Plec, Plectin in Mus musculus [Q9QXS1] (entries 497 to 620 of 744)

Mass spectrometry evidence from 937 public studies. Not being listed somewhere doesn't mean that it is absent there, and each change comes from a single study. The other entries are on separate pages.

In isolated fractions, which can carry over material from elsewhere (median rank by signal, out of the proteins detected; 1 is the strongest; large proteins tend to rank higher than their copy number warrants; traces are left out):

• cerebral cortex, cytosol | rank 970 of 8200 (1 study)
• cancer-associated fibroblasts, culture medium | rank 640 of 3400 (1 study)
• GT1-7 cells, light organelle pellet | rank 700 of 3500 (1 study)
• embryonic stem cells, nucleus | rank 770 of 4200 (3 studies, 50 to 800)
• E0771 LM2 cells, plasma membrane | rank 710 of 3300 (1 study)
• brain, pericentric heterochromatin | rank 700 of 2800 (1 study)
• mesothelial cells, cytosol | rank 870 of 4200 (1 study)
• hippocampus, P2 membrane fraction | rank 740 of 2900 (1 study)
• kidney, nuclear extract | rank 1200 of 7200 (1 study)
• brain, nucleus | rank 830 of 3100 (1 study)
• liver, membranes | rank 950 of 3500 (1 study)
• retina, membranes | rank 1100 of 4200 (1 study)

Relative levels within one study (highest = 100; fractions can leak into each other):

• glomerular endothelial cells 100, podocytes 69, mesangial cells 49
• skeletal muscle 100, lung 62, telencephalon 58, cerebellum 57, down to liver 37
• brain 100, liver 54, kidney 41
• intestinal smooth muscle 100, intestinal villus 74, intestinal crypt (Paneth cell-enriched) 30
• lung 100, thymus 1, spleen 1, kidney 1
• blastocyst 100, 8-cell embryo 32, morula 31, late 2-cell embryo 28, down to 4-cell embryo 25
• cultured microglia 100, BV-2 cells 76, microglia 8
• brain 100, liver 59, kidney 57
• skeletal muscle 100, lung 60, stomach 37, large intestine 37, down to kidney 6
• sciatic nerve 100, dorsal root ganglion 62, paw skin 61, dorsal spinal cord 34
• fractions of 4T1 cells: large extracellular vesicles 100, blebbisomes 91, 2800 g pellet 91, motile vesicles 26, down to small extracellular vesicles 21

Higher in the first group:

• aorta segments of adult male Ldlr-/- mice; angiotensin II infusion vs saline: 2.3-fold (n=48)
• aorta of Ldlr-deficient mice; high-fat diet vs regular chow diet, 3 months: 1.8-fold (n=4)
• aorta of Ldlr-deficient mice; high-fat diet vs regular chow diet, 6 months: 2.8-fold (n=4)
• aortic arch of 10-week-old mice (formalin-fixed, paraffin-embedded); LmnaG609G/G609G progeria (Mmp13+/+) vs wild type: 1.5-fold (n=5)
• blastocysts from C57BL/6J female x PWK/PhJ male mice, cultured in vitro from 8-cell embryos vs full-grown oocytes of C57BL/6J female mice; blastocyst vs full-grown oocyte: 7.5-fold (n=2)
• sorted CD45-intermediate B220-intermediate IgM-negative pro- and pre-B cell precursors from bone marrow of mice; leukemia with heterozygous mutant IL7R vs control pro/pre-B cells: 2.3-fold (n=3)
• sorted CD45-intermediate B220-intermediate IgM-negative pro- and pre-B cell precursors from bone marrow of mice; leukemia with homozygous mutant IL7R vs control pro/pre-B cells: 2.4-fold (n=3)
• brain of mice; aged vs postnatal day 25: 1.6-fold (n=3)
• brain of C57BL/6J mice; 4 weeks vs 1 week of age: 2.6-fold (n=9)
• decellularized extracellular matrix of colon from mice; DSS colitis day 80 vs healthy: 1.7-fold (n=5)
• isolated colonic epithelial cells of mice; epithelial Dhps deletion vs floxed control, both infected with Citrobacter rodentium: 1.6-fold (n=3)
• EpCAM+ colonic epithelial cells sorted from distal colon of C57BL/6 mice; wild-type C. rodentium-attached cells (6 dpi) vs uninfected: 1.4-fold (n=3)
• EpCAM+ colonic epithelial cells sorted from distal colon of C57BL/6 mice; CRM12 C. rodentium-attached cells (6 dpi) vs uninfected: 1.5-fold (n=3)
• EpCAM+ colonic epithelial cells sorted from distal colon of C57BL/6 mice; C. rodentium-attached vs non-attached cells, wild-type infection at 6 dpi: 1.7-fold (n=3)
• EpCAM+ colonic epithelial cells sorted from distal colon of C57BL/6 mice; C. rodentium-attached vs non-attached cells, CRM12 infection at 6 dpi: 1.6-fold (n=3)
• corpus callosum of mice; lysolecithin lesion at 7 dpi vs no injection: 1.9-fold (n=4)
• corpus callosum of mice; lysolecithin lesion at 14 dpi vs no injection: 1.8-fold (n=5)
• mouse embryonic fibroblasts and early iPSC colonies during reprogramming with Yamanaka factors; CYLD-deficient vs wild-type, day 3 of reprogramming: 1.8-fold (n=3)
• cortex of E15.5 mouse embryos; Yamanaka factor induction (i4F-NES) vs control: 4.6-fold (n=4)
• mouse embryonic stem cells (E14TG2a) differentiated towards epiblast-like cells; 6 h of epiblast-like cell induction vs untreated: 3.1-fold (n=4)
• mouse embryonic stem cells (E14TG2a) differentiated towards epiblast-like cells; 24 h of epiblast-like cell induction vs untreated: 2.5-fold (n=4)
• mouse embryonic stem cells (E14TG2a) differentiated towards epiblast-like cells; 48 h of epiblast-like cell induction vs untreated: 1.8-fold (n=4)
• mouse embryonic stem cells (E14TG2a) differentiated towards epiblast-like cells; 72 h of epiblast-like cell induction vs untreated: 1.6-fold (n=4)
• mouse E14Tg2a embryonic stem cells; serum/LIF steady state vs 2iL ground state: 7.1-fold (n=3)
• mouse E14Tg2a embryonic stem cells; epiblast-like stem cells (72 h) vs 2iL ground state: 2.4-fold (n=3)
• mouse E14Tg2a embryonic stem cells; 2iL to serum/LIF for 1 day vs 2iL: 7.8-fold (n=3)
• mouse E14Tg2a embryonic stem cells; 2iL to serum/LIF for 3 days vs 2iL: 2.8-fold (n=3); this study has 2 more such comparisons
• female 1.8 XX mouse embryonic stem cells; Klhl13 and Dusp9 heterozygous deletion vs XX wild type: 1.7-fold (n=6)
• epididymal visceral white adipose tissue of mice; 8 weeks high-fat diet vs 8 weeks regular chow: 1.9-fold (n=5)
• epididymal visceral white adipose tissue of mice; 4 weeks high-fat diet then 4 weeks chow vs 8 weeks regular chow: 2.2-fold (n=5)
• mouse EPP2 pancreatic cancer cells with doxycycline-induced Cas9; Elp3 knockout vs control, both DMSO: 1.9-fold (n=5)
• mouse EPP2 pancreatic cancer cells with doxycycline-induced Cas9; Ctu1 knockout vs control, both with 50 nM rapamycin: 1.9-fold (n=5)
• mouse EPP2 pancreatic cancer cells with doxycycline-induced Cas9; Elp3 knockout vs control, both with 50 nM rapamycin: 2.1-fold (n=5)
• medium conditioned for 24 h by gonadal white adipose tissue adipocytes from high-fat-diet-fed mice; medium from Atg7 knockout adipocytes vs medium from wild type adipocytes, both on high-fat diet: 2.5-fold (n=4)
• neutrophils differentiated from mouse Hoxb8 cells for 4 days vs mouse Hoxb8 cell-derived progenitors, before differentiation; day 4 neutrophils vs day 0 progenitors, control cells: 4.4-fold (n=3)
• kidney of adult mice; unilateral ureteral obstruction vs sham operation: 50-fold (n=5)
• kidney of male mice; ischemia-reperfusion injury vs sham, both on control diet: 1.7-fold (n=3)
• kidney of male mice; ischemia-reperfusion injury vs sham, both on methionine-deprived diet: 1.5-fold (n=3)
• kidney of mice with hepatocyte-specific Uox deletion and control mice; liver-specific Uox knockout vs control: 1.8-fold (n=6)
• whole lenses of postnatal day 1 C57BL/6J mice; K6W-Ub transgenic vs wild type, at postnatal day 1: 1.7-fold (n=3)
• livers of adult female mice after 24 h fasting; hepatocyte Tsc1 knockout with RagA GTP vs wild type: 1.8-fold (n=4)
• liver of mice; long-acting glucagon analogue vs vehicle, wild type on high-fat diet: 1.6-fold (n=4)
• quiescent primary lung fibroblasts from mice, grown to confluence in culture; 32 °C vs 37 °C, both in 350 mOsm/l medium: 1.3-fold (n=2)
• oocyte-like cells (mini-oocytes) induced in culture from mouse embryonic stem cells vs fully grown oocytes collected from ovaries of mice; 8F mini-oocytes (day 21) vs in vivo fully grown oocytes: 2.6-fold (n=3)
• pancreatic islets of female mice; beta-cell Vps41 knockout vs floxed control: 1.7-fold (n=3)
• primary myoblasts isolated from mouse gastrocnemius muscle and expanded in culture; ERK inhibitor (24 h) vs DMSO: 2.3-fold (n=3)
• neural retina of mice; AdipoR1 knockout vs wild type: 3.2-fold (n=6)
• retinas of adult C57BL/6J mice; Rho P23H/WT retinitis pigmentosa model vs wild type: 2.4-fold (n=8)
• retinas of young adult C57BL/6J mice raised in the dark until P28 then in cyclic light; rd10 retinal degeneration vs wild type: quantified only in rd10 (n=6)
• right ventricle of mice; Pkp2 conditional knockout vs control: 1.5-fold (n=5)
• splenic B cells from adult C57BL/6J mice; fluvastatin pre-treatment vs none, both LPS + IL-4 in normal medium: 1.9-fold (n=4)
• superior mesenteric artery of 14-week-old mice; smooth muscle-specific LRP1 knockout vs wild type: 2-fold (n=4)

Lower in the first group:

• conditioned medium of lethally irradiated mouse 3T3-J2 fibroblast feeder cells; low-quality vs standard-quality feeder layer, medium at 6 h: 2-fold (n=3)
• secreted proteins in concentrated culture supernatant of mouse 9091 pancreatic cancer cells; trametinib plus nintedanib (3 days) vs untreated: 2.9-fold (n=3)
• secreted proteins in concentrated culture supernatant of mouse 9091 pancreatic cancer cells; trametinib plus nintedanib (7 days) vs untreated: 3.2-fold (n=3)
• primary B cells from mouse lymph nodes, activated in culture; LPS + IL-4 stimulation vs naive: 1.8-fold (n=3)
• primary B cells from mouse lymph nodes; activated vs naive: 2-fold (n=3)
• CD19+ B cells sorted from lymph nodes of adult C57BL/6 mice; LPS and IL-4 (24 h) vs naive: 1.6-fold (n=3)
• B cells purified from lymph nodes of adult C57BL/6 mice; anti-CD40 + IL-4 (40 h) vs naive: 2-fold (n=3)
• B cells purified from lymph nodes of adult C57BL/6 mice; anti-IgM (40 h) vs naive: 3-fold (n=3)
• B cells purified from lymph nodes of adult C57BL/6 mice; anti-IgM + anti-CD40 (40 h) vs naive: 2.7-fold (n=3)
• B cells purified from lymph nodes of adult C57BL/6 mice; anti-IgM + anti-CD40 + IL-4 (40 h) vs naive: 3-fold (n=3)
• B cells purified from lymph nodes of adult C57BL/6 mice; anti-IgM + IL-4 (40 h) vs naive: 3-fold (n=3)
• subcellular fractions of mouse Ba/F3 cells expressing FLT3-ITD in the juxtamembrane domain; midostaurin (100 nM, 24 h) vs untreated: 1.7-fold (n=3)
• conditioned medium (secretome) of cultured wild-type mouse bone marrow-derived macrophages; M1 polarisation vs M0, wild-type macrophages: 2.7-fold (n=4)
• naive CD4 T cells sorted from lymph nodes of mice; 24 h anti-CD3/CD28 activation vs resting, wild type: 1.9-fold (n=3)
• CD8+ T cells from wild-type mice; CD3/CD28 stimulation for 48 h vs not stimulated, Foxk1 knockout: 2.4-fold (n=4)
• mouse embryonic fibroblasts and early iPSC colonies during reprogramming with Yamanaka factors; day 3 vs day 0 of reprogramming, wild-type: 1.9-fold (n=3)
• mouse embryonic fibroblasts and early iPSC colonies during reprogramming with Yamanaka factors; day 3 vs day 0 of reprogramming, CYLD-deficient: 2-fold (n=3)
• epiblast-like cells differentiated for 48 h from mouse J1 embryonic stem cells vs naive mouse J1 embryonic stem cells cultured in 2i/LIF; epiblast-like cells (48 h differentiation) vs naive embryonic stem cells, both wild type: 1.5-fold (n=3)
• gastrocnemius muscle of adult male mice; COX10 knockout vs wild type: 2.2-fold (n=3)
• mouse embryonic stem cell-derived gastruloids; 48 h vs 0 h: 2-fold (n=3)
• mouse embryonic stem cell-derived gastruloids; 72 h vs 0 h: 2.3-fold (n=3)
• mouse embryonic stem cell-derived gastruloids; 96 h vs 0 h: 2.6-fold (n=3)
• mouse embryonic stem cell-derived gastruloids; 120 h vs 0 h: 2.9-fold (n=3)
• heart tissue of mice; heterozygous Chchd10 mutant knock-in vs wild type: 1.6-fold (n=4)
• heart tissue of mice; Barth syndrome model vs wild type, both given solvent: 1.9-fold (n=3)
• immortalized adult-derived mouse microglial (IMG) cells; Kdm5b knockout pool vs wild type, both with 50 mM ethanol for 24 h: 1.5-fold (n=3)
• immortalized mouse macrophages (wild type); LPS (24 h) vs untreated: 1.8-fold (n=3)
• immortalized mouse macrophages with CRISPR MARCKS knockout; LPS (6 h) vs untreated, in MARCKS knockout cells: 1.7-fold (n=3)
• immortalized mouse macrophages with CRISPR MARCKS knockout; LPS (24 h) vs untreated, in MARCKS knockout cells: 1.9-fold (n=3)
• liver of mice; advanced NASH (fibrotic) vs normal: 1.6-fold (n=8)
• extracellular vesicles from mouse macrophage cultures; Ba-EVs (periodontitis model) vs control EVs: 1.4-fold (n=3)
• cultured primary mouse mast cells; IL-4 vs untreated: 1.6-fold (n=4)
• cultured primary mouse mast cells; IgE and IL-4 vs untreated: 2.2-fold (n=4)
• matrix vesicles isolated from extracellular matrix of MC3T3-E1 mouse osteoblast cultures; day 21 vs day 7 of osteogenic differentiation: 1.5-fold (n=3)
• allograft tumors of mouse melanoma cells grown in C57BL/6 mice; Ndufs4 knockout vs non-targeting control: 1.3-fold (n=4)
• mouse MH22a hepatoma cells; tirapazamine-resistant subline (kept in 5 µM tirapazamine) vs parental line: 1.5-fold (n=3)
• purified monocytic myeloid-derived suppressor cells differentiated ex vivo from bone marrow of C57BL/6 mice vs ex vivo differentiated bone marrow-derived myeloid cells of C57BL/6 mice cultured in B16F0-MCSF conditioned medium; monocytic MDSC vs TAM: 2-fold (n=3)
• MutuDC dendritic cell line from mouse; CpG vs mock: 1.6-fold (n=3)
• naive CD4+ T cells purified from spleens of mice; 24 h activation with anti-CD3/CD28 vs resting, young mice: 1.9-fold (n=3)
• neocortex lysate of CD-1 mice; E15.5 vs E14: 2.6-fold (n=3)
• primary hepatocytes isolated from liver of adult male C57BL/6NTac mice and 2D-cultured vs liver of adult male C57BL/6NTac mice; 24 h 2D culture of primary hepatocytes vs whole liver: 1.8-fold (n=8)
• outer nuclear layer of retinas from 2.5-month-old mice; rod-specific Vhl knockout vs control: 2.3-fold (n=6)
• striatum of mice; R6/2 vs non-carrier, both with astrocyte-targeted ZFP: 2.3-fold (n=3)

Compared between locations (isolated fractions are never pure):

• extracellular vesicles from mouse 4T1 breast cancer cells; MoVes vs large EVs: 4.4-fold lower (n=3)
• Mus musculus; brain capillary fraction vs whole brain lysate: 3.5-fold higher (n=4)
• Mus musculus; isolated brain endothelial cells vs full brain tissue: 2.3-fold higher (n=4)
• Mus musculus; dorsal spinal cord vs dorsal root ganglia: 1.8-fold lower (n=6)
• fractions of E14 mouse embryonic stem cells; nuclear extract vs cytosolic fraction: 14-fold higher (n=2)
• Mus musculus; heart vs skeletal muscle: 1.9-fold lower (n=4)